OGFR (Opioid growth factor receptor), Homo sapiens (entries 1 to 273 of 820)

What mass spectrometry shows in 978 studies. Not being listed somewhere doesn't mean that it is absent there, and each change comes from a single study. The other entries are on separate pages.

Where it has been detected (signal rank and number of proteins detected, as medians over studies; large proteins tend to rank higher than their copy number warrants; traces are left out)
- QH cells [rank 260 of 3500 (1 study)]
- OE33 cells [rank 430 of 4600 (2 studies, 91 to 760)]
- PSN1 cells [rank 660 of 8900 (1 study)]
- NCI-H929 cells [rank 880 of 8500 (1 study)]
- MCF7-TR cells [rank 560 of 3100 (1 study)]
- cultured breast cell line [rank 940 of 6900 (1 study)]
- lymphoma cell lines [rank 1100 of 9100 (1 study)]
- pancreatic cancer cell lines [rank 720 of 3500 (1 study)]
- urothelial tumoroids [rank 760 of 3800 (1 study)]
- THP-1 cells (Homo sapiens with Mycobacterium marinum) [rank 700 of 3100 (1 study)]
- MNT-1 cells [rank 980 of 5800 (2 studies, 530 to 1400)]
- PNT1A cells [rank 960 of 5300 (1 study)]
- LM2 cells [rank 1200 of 7400 (1 study)]
- MDA-MB-231-LM2 cells [rank 1000 of 5600 (1 study)]
- pancreatic cancer cells [rank 1100 of 6300 (3 studies, 980 to 1700)]
- spleen [rank 820 of 3200 (1 study)]
- HUVEC-CS cells [rank 1200 of 5900 (1 study)]
- KYSE-270 cells [rank 1400 of 8300 (1 study)]
- OCI-AML3 cells [rank 1000 of 4300 (3 studies, 550 to 1400)]
- naive pluripotent stem cells [rank 1000 of 4300 (1 study)]
- HL-60 cells [rank 1200 of 5700 (3 studies, 1100 to 1800)]
- OV81.2 cells [rank 1300 of 7200 (1 study)]
- MOLT-4 cells [rank 1200 of 5600 (2 studies, 660 to 1700)]
- RCC4 cells [rank 1200 of 6300 (1 study)]
- PL-21 cells [rank 1200 of 5700 (1 study)]
- monocytes [rank 860 of 2900 (4 studies, 460 to 1600)]
- trophoblast stem cells [rank 1200 of 5200 (2 studies, 780 to 1600)]
- SW1990 cells [rank 1400 of 7000 (1 study)]
- peripheral blood mononuclear cells [rank 1300 of 5900 (5 studies, 820 to 1800)]
- EA.hy926 cells [rank 1500 of 7900 (2 studies, 1300 to 1600)]
- MDA-MB-435 cells [rank 750 of 2000 (1 study)]
- CD34+ hematopoietic stem/progenitor cells [rank 1400 of 7000 (1 study)]
- OCI-AML5 cells [rank 1300 of 5900 (1 study)]
- H441 cells [rank 1500 of 7700 (2 studies, 1300 to 1700)]
- GSC456 glioblastoma stem cells [rank 1400 of 7000 (1 study)]
- OCI-AML2 cells [rank 1300 of 5200 (2 studies, 1200 to 1400)]
- HT-29 cells [rank 1500 of 7100 (6 studies, 880 to 1900)]
- KM12C cells [rank 1400 of 6800 (1 study)]
- SQ20B cells [rank 1000 of 3200 (1 study)]
- CD4+ T cells [rank 1300 of 5200 (4 studies, 1100 to 4400)]
- EGI-1 cells [rank 1400 of 5800 (1 study)]
- ACH-3P cells [rank 900 of 2600 (1 study)]
- RKO cells [rank 1300 of 5200 (9 studies, middle half 1200 to 1800)]
- OPM-2 cells [rank 1600 of 8100 (1 study)]
- urothelial tumor cells [rank 1100 of 3700 (1 study)]
- colon cancer cells [rank 1400 of 6100 (1 study)]
- SKM-1 cells [rank 1400 of 6000 (1 study)]
- SCC61 cells [rank 1100 of 3300 (1 study)]
- SaOS-2 cells [rank 1600 of 7000 (1 study)]
- LX-2 cells [rank 1600 of 7300 (2 studies, 1200 to 2100)]
- NB4 cells [rank 1300 of 4900 (2 studies, 880 to 1800)]
- ME-1 cells [rank 1400 of 5800 (1 study)]
- head and neck squamous cell carcinoma tumor [rank 1800 of 9200 (1 study)]
- Mono-Mac-6 cells [rank 1500 of 6000 (1 study)]
- cultured cancer cells [rank 1700 of 8300 (1 study)]
- B-ALL cells [rank 810 of 1800 (1 study)]
- A375R cells [rank 1400 of 5600 (1 study)]
- HCT-15 cells [rank 1500 of 5900 (2 studies, 700 to 2200)]
- VCaP cells [rank 1500 of 6300 (2 studies, 1400 to 1700)]
- RS4;11 cells [rank 1500 of 5800 (1 study)]
- iPSC-derived microglia [rank 1600 of 6700 (2 studies, 1400 to 1800)]
- lymphoblastoid cells [rank 1200 of 3600 (2 studies, 1100 to 1300)]
- liver sinusoidal endothelial cells [rank 1600 of 6800 (1 study)]
- KG-1 cells [rank 1500 of 6000 (1 study)]
- placenta barrier model [rank 1600 of 7000 (1 study)]
- 143B cells [rank 1300 of 4500 (1 study)]
- AML blasts [rank 1500 of 5800 (2 studies, 760 to 2200)]
- B cells [rank 1100 of 2900 (3 studies, 800 to 1700)]
- hESC-derived organoids [rank 1700 of 7200 (1 study)]
- intermediate monocytes [rank 1300 of 4100 (1 study)]
- HepG2 cells [rank 1500 of 5800 (21 studies, middle half 1200 to 1800)]
- tonsil [rank 1400 of 5000 (1 study)]
- SW480 and SW620 cells [rank 1200 of 3700 (1 study)]
- KBM-7 cells [rank 1700 of 7500 (1 study)]
- CHP-212 cells [rank 880 of 1900 (1 study)]
- HMy2.C1R cells [rank 1800 of 7700 (1 study)]
- memory T cells [rank 1500 of 5500 (1 study)]
- pericytes (Homo sapiens with Severe acute respiratory syndrome coronavirus 2) [rank 1600 of 6500 (1 study)]
- JeKo-1 cells [rank 1500 of 5500 (1 study)]
- iPSC-derived dopaminergic neurons [rank 1900 of 8800 (1 study)]
- pancreatic neuroendocrine neoplasm [rank 1700 of 7000 (1 study)]
- SW620 cells [rank 1600 of 6500 (5 studies, 1400 to 2800)]
- LS1034 cells [rank 1800 of 7900 (1 study)]
- KM12L4a cells [rank 1500 of 5600 (1 study)]
- OECM-1 cells [rank 1700 of 6700 (1 study)]
- U2OS cells [rank 1500 of 5400 (17 studies, middle half 1100 to 2200)]
- SK-BR-3 cells [rank 1500 of 5700 (2 studies, 1300 to 1800)]
- SW480 cells [rank 1700 of 6700 (8 studies, middle half 1500 to 2000)]
- SU.86.86 cells [rank 1800 of 7900 (1 study)]
- TEX cells [rank 1700 of 6800 (1 study)]
- LP-1 cells [rank 1900 of 8100 (1 study)]
- JJN-3 cells [rank 1900 of 8400 (1 study)]
- mammary xenograft tumor (Homo sapiens with Mus musculus) [rank 1900 of 8100 (1 study)]
- SiHa cells (Homo sapiens with Human papillomavirus type 16) [rank 1300 of 3900 (1 study)]
- pericytes (Homo sapiens with Human immunodeficiency virus 1 with Severe acute respiratory syndrome coronavirus 2) [rank 1700 of 6500 (1 study)]
- ERα-CALUX cells [rank 1400 of 4700 (1 study)]
- HFFF-TERT fibroblasts (Homo sapiens with human cytomegalovirus) [rank 1800 of 7300 (1 study)]
- A375 cells [rank 1600 of 5900 (14 studies, middle half 1300 to 1800)]
- SK-MEL-2 cells [rank 1700 of 6600 (1 study)]
- MM6 cells [rank 1600 of 5900 (1 study)]
- AsPC-1 cells [rank 1300 of 4000 (3 studies, 1300 to 3000)]
- KG-1a cells [rank 1600 of 6000 (1 study)]
- MDA-MB-231 cells [rank 1400 of 4500 (35 studies, middle half 1200 to 1600)]
- KM12SM cells [rank 1700 of 6700 (1 study)]
- U-87 MG cells [rank 1500 of 5200 (4 studies, 1200 to 2200)]
- U251 cells [rank 1600 of 5400 (3 studies, 1600 to 2500)]
- Huh7 cells (Homo sapiens with MERS coronavirus) [rank 1800 of 6900 (1 study)]
- breast tumor [rank 1500 of 4900 (3 studies, 1200 to 3000)]
- T cells [rank 1300 of 3900 (6 studies, 830 to 2000)]
- bronchoalveolar lavage fluid [rank 1200 of 3300 (2 studies, 880 to 1600)]
- EOL-1 cells [rank 1700 of 5900 (1 study)]
- activated CD4+ T cells [rank 1300 of 3400 (1 study)]
- naive B cells [rank 1300 of 3300 (2 studies, 820 to 1700)]
- Flp-In T-REx 293 cells [rank 2000 of 8300 (1 study)]
- macrophages [rank 1300 of 3600 (2 studies, 1200 to 1400)]
- cultured adipocytes [rank 1700 of 6000 (1 study)]
- THP-1 macrophages [rank 1600 of 4900 (7 studies, 1100 to 2700)]
- HCT116 cells [rank 1600 of 5300 (33 studies, middle half 1400 to 2000)]
- SK-MEL-28 cells [rank 2300 of 11000 (1 study)]
- SNU-423 cells [rank 1800 of 6600 (1 study)]
- COR-L24 cells [rank 2100 of 8500 (1 study)]
- MCF-7 cells [rank 1600 of 4800 (28 studies, middle half 1300 to 2200)]
- SIG-M5 cells [rank 1700 of 5800 (1 study)]
- QBI-293 cells [rank 1900 of 7000 (1 study)]
- Caco-2 cells [rank 1600 of 4900 (6 studies, 980 to 1900)]
- Ramos cells [rank 1700 of 5500 (4 studies, 1400 to 1900)]
- MV4-11 cells [rank 1800 of 6300 (6 studies, 790 to 2300)]
- mature monocyte-derived dendritic cells (Homo sapiens with human herpesvirus 1) [rank 1400 of 3800 (1 study)]
- THP-1 cells [rank 1500 of 4400 (17 studies, middle half 1300 to 2000)]
- monocyte-derived mature dendritic cells (Homo sapiens with Human alphaherpesvirus 1) [rank 1400 of 3900 (1 study)]
- C-28/I2 cells [rank 1400 of 3800 (1 study)]
- sputum [rank 1200 of 2600 (1 study)]
- trophectoderm-like cells [rank 2100 of 8600 (1 study)]
- naive T cells [rank 1700 of 5400 (1 study)]
- patient-derived tumoroids [rank 1900 of 6600 (1 study)]
- PLB-985 cells [rank 1800 of 5900 (1 study)]
- mature monocyte-derived dendritic cells [rank 1400 of 3800 (1 study)]
- induced regulatory T cells [rank 1400 of 3500 (1 study)]
- monocyte-derived mature dendritic cells [rank 1400 of 3900 (1 study)]
- HMC3 cells [rank 2100 of 8100 (2 studies, 1000 to 3200)]
- liver spheroids [rank 1800 of 5900 (1 study)]
- LM3 cells [rank 1700 of 5300 (1 study)]
- HaCaT cells [rank 2000 of 7100 (4 studies, 1500 to 2700)]
- 451Lu cells [rank 1500 of 4000 (1 study)]
- MCF10A cells [rank 1800 of 6000 (8 studies, middle half 1600 to 2400)]
- Hs 766T cells [rank 1200 of 2700 (1 study)]
- leukemic stem/progenitor cells [rank 2100 of 7800 (1 study)]
- chronic lymphocytic leukemia cells [rank 1500 of 3800 (3 studies, 1400 to 2200)]
- glioma stem cells [rank 2200 of 8500 (2 studies, 2100 to 2300)]
- HBEC3-KT cells [rank 1600 of 4600 (1 study)]
- LPS141 cells [rank 1900 of 6600 (1 study)]
- monocyte-derived dendritic cells [rank 1100 of 2100 (1 study)]
- SNU-387 cells [rank 1900 of 6300 (2 studies, 1600 to 2200)]
- MEG-01 cells [rank 2000 of 7300 (2 studies, 2000 to 2100)]
- LN-18 cells [rank 1100 of 2300 (1 study)]
- monocyte-derived mature dendritic cells (Homo sapiens with Human alphaherpesvirus 2) [rank 1500 of 3900 (1 study)]
- LS180 cells [rank 2500 of 11000 (1 study)]
- H4 cells [rank 1700 of 5100 (1 study)]
- Calu-3 cells (Homo sapiens with Severe acute respiratory syndrome coronavirus 2) [rank 2100 of 7400 (4 studies, 2000 to 2400)]
- AGS cells [rank 1700 of 5300 (3 studies, 1400 to 1800)]
- metastatic pancreatic ductal adenocarcinoma tumor [rank 2000 of 7000 (1 study)]
- BT-549 cells [rank 1900 of 5900 (4 studies, 1400 to 2000)]
- HEK293 Flp-In cells [rank 2200 of 8400 (1 study)]
- UT-7 cells [rank 1800 of 5900 (1 study)]
- intestine [rank 1200 of 2600 (1 study)]
- PANC-1 cells [rank 2200 of 7800 (3 studies, 1900 to 2200)]
- iPSC-derived endothelial cells [rank 2000 of 6700 (1 study)]
- SCC13 cells [rank 1600 of 4400 (1 study)]
- 1321N1 cells [rank 2500 of 11000 (1 study)]
- EBC-1 cells [rank 1700 of 5000 (2 studies)]
- Huh7 cells (Homo sapiens with Severe acute respiratory syndrome coronavirus 2) [rank 1900 of 5900 (2 studies, 1200 to 2600)]
- MD55A3 cells [rank 2200 of 7700 (1 study)]
- luminal progenitor cells [rank 1900 of 5800 (1 study)]
- regulatory T cells [rank 1400 of 3100 (1 study)]
- hepatocyte-like cells [rank 1400 of 3300 (1 study)]
- SUM159PT cells [rank 1900 of 5600 (5 studies, 1500 to 2500)]
- NB1 cells [rank 2300 of 8300 (2 studies, 2200 to 2300)]
- A-498 cells [rank 1800 of 5300 (2 studies, 1700 to 1900)]
- THP-1 cells (Homo sapiens with Semliki Forest virus) [rank 1800 of 4900 (1 study)]
- SET-2 cells [rank 1900 of 5900 (1 study)]
- A431/CCKBR cells [rank 1500 of 3500 (1 study)]
- colorectal cancer organoid cells [rank 1700 of 4700 (2 studies, 1200 to 2300)]
- lung endothelial cells [rank 2300 of 8500 (1 study)]
- conventional CD4+ T cells [rank 1400 of 3000 (1 study)]
- MOLM-13 cells [rank 1900 of 5800 (3 studies, 1800 to 2500)]
- Caco-2 cells (Homo sapiens with Severe acute respiratory syndrome coronavirus 2) [rank 1800 of 5100 (4 studies, 1400 to 2400)]
- LGG275 astrocytoma cells [rank 1800 of 5300 (1 study)]
- tumor [rank 2000 of 6200 (1 study)]
- mobilized peripheral blood CD34+ cells [rank 2300 of 8300 (1 study)]
- HEK293T cells (Homo sapiens with Severe acute respiratory syndrome coronavirus 2) [rank 1800 of 5200 (1 study)]
- H1299 cells [rank 2200 of 7300 (3 studies, 1600 to 2600)]
- differentiated neural progenitor cells [rank 2000 of 5900 (1 study)]
- BLM cells [rank 2200 of 7700 (1 study)]
- Calu-3 cells [rank 2200 of 7400 (2 studies, 2100 to 2300)]
- kidney endothelial cells [rank 2300 of 8500 (1 study)]
- U937 cells [rank 1900 of 5400 (6 studies, 1300 to 3200)]
- C3A cells [rank 1500 of 3400 (1 study)]
- dermal microvascular endothelial cells [rank 2100 of 6700 (2 studies, 1300 to 2900)]
- Hs 578T cells [rank 1900 of 5500 (1 study)]
- MCF7 and T47D cells [rank 2200 of 7400 (1 study)]
- CD8+ CAR-T cells [rank 2000 of 6400 (1 study)]
- mature monocyte-derived dendritic cells (Homo sapiens with human herpesvirus 2) [rank 1600 of 3800 (1 study)]
- choroid plexus organoids [rank 2000 of 6300 (1 study)]
- liver metastasis [rank 2200 of 7000 (1 study)]
- NLF cells [rank 1500 of 3600 (1 study)]
- JSQ-3 cells [rank 1500 of 3300 (1 study)]
- Jurkat cells [rank 2000 of 6200 (15 studies, middle half 1700 to 2400)]
- glioblastoma cells [rank 2100 of 6800 (4 studies, 1200 to 3900)]
- aortic endothelial cells [rank 2400 of 8600 (1 study)]
- BT-20 cells [rank 2000 of 6000 (2 studies, 1700 to 2300)]
- low-density neutrophils [rank 1500 of 3200 (1 study)]
- Huh1 cells [rank 2000 of 5900 (2 studies, 1900 to 2100)]
- pericytes [rank 2100 of 6500 (1 study)]
- monocyte-derived macrophages [rank 1900 of 5000 (8 studies, middle half 1800 to 2500)]
- HPAC cells [rank 1700 of 4300 (2 studies, 1600 to 1900)]
- NCI-H1568 cells [rank 2200 of 7200 (1 study)]
- HPAF-II cells [rank 1400 of 2700 (3 studies, 1100 to 1800)]
- A2780 cells [rank 2100 of 6100 (4 studies, 1100 to 2600)]
- MO3.13 cells [rank 1300 of 2400 (2 studies, 770 to 1800)]
- coronary artery endothelial cells [rank 1800 of 4800 (2 studies, 1600 to 2100)]
- SNU-C5 cells (Homo sapiens with Escherichia coli) [rank 2500 of 9100 (1 study)]
- brain endothelial cells [rank 2400 of 8500 (1 study)]
- HepAD38 cells [rank 1800 of 4400 (1 study)]
- H1792 cells [rank 1400 of 2900 (1 study)]
- ML-2 cells [rank 2000 of 5800 (1 study)]
- hepatic progenitor cells [rank 1600 of 3400 (1 study)]
- CD3+ T cells [rank 1500 of 3100 (1 study)]
- neutrophils [rank 1500 of 3200 (3 studies, 1500 to 1900)]
- stem cell-derived islets [rank 1800 of 4700 (1 study)]
- A549 cells (Homo sapiens with Severe acute respiratory syndrome coronavirus 2) [rank 1800 of 4500 (3 studies, 1700 to 2800)]
- NCI-H292 cells [rank 1200 of 2000 (1 study)]
- DKFZ-BT40 cells [rank 2000 of 5600 (1 study)]
- jejunal mucosa [rank 2200 of 6400 (1 study)]
- OVCAR-3 cells [rank 2500 of 8700 (2 studies, 2000 to 3000)]
- blood neutrophils [rank 1700 of 4000 (7 studies, 1300 to 2000)]
- OCI-Ly1 cells [rank 2400 of 7900 (1 study)]
- U1 cells (Homo sapiens with Human immunodeficiency virus 1) [rank 2200 of 6400 (1 study)]
- GP2d cells [rank 2100 of 6200 (1 study)]
- jejunal enterocytes [rank 2100 of 6200 (1 study)]
- CD8+ T cells [rank 1400 of 2600 (3 studies, 850 to 1500)]
- bone marrow [rank 1700 of 3800 (2 studies, 1300 to 2000)]
- cancer cell lines [rank 2300 of 6900 (2 studies, 1800 to 2800)]
- NCI-H2030 cells [rank 2100 of 5600 (2 studies, 1700 to 2400)]
- bone marrow plasma cells [rank 1800 of 4400 (2 studies, 1500 to 2200)]
- 22Rv1 cells [rank 2000 of 5600 (6 studies, 1100 to 3200)]
- ABC-1 cells [rank 1600 of 3300 (1 study)]
- CD4+CCR6+ T cells [rank 1900 of 5000 (1 study)]
- melanoma tumor [rank 1400 of 2700 (1 study)]
- ALL-SIL cells [rank 1600 of 3300 (1 study)]
- CCRF-CEM cells [rank 1700 of 3600 (1 study)]
- keratinocytes [rank 1800 of 4200 (3 studies, 1800 to 2200)]
- thymus [rank 1500 of 3100 (1 study)]
- T-ALL cells [rank 2400 of 7500 (1 study)]
- SK-OV-3 cells [rank 1800 of 4400 (4 studies, 1300 to 2900)]
- A549 cells (Homo sapiens with Influenza A virus) [rank 2300 of 7100 (4 studies, 1800 to 3600)]
- NCI-H660 cells [rank 2700 of 9500 (1 study)]
- monocytes (Homo sapiens with Zika virus) [rank 1500 of 2800 (1 study)]
- SD-1 cells [rank 2100 of 5700 (1 study)]
- VL-17A cells [rank 2200 of 6100 (1 study)]
- liver endothelial cells [rank 2600 of 8400 (1 study)]
- SEM cells [rank 2500 of 8100 (1 study)]
- Capan-2 cells [rank 2000 of 4900 (1 study)]
- MM.1S cells [rank 2100 of 5600 (8 studies, middle half 1700 to 2300)]
- P12-ICHIKAWA cells [rank 1600 of 3300 (1 study)]
- Kasumi-1 cells [rank 1900 of 4500 (3 studies, 1600 to 2000)]
- WM-266-4 cells [rank 1400 of 2500 (1 study)]
- NCI-H1975 cells [rank 2100 of 5500 (2 studies, 1600 to 2600)]
- SNU-C5 cells [rank 2500 of 8000 (1 study)]
- BT40 cells [rank 1900 of 4600 (1 study)]
- oral squamous cell carcinoma tissue [rank 1200 of 1700 (1 study)]
- H460 cells [rank 2300 of 6500 (1 study)]
- hepatocyte spheroids [rank 1700 of 3700 (1 study)]
- cardiac endothelial cells [rank 2600 of 8400 (1 study)]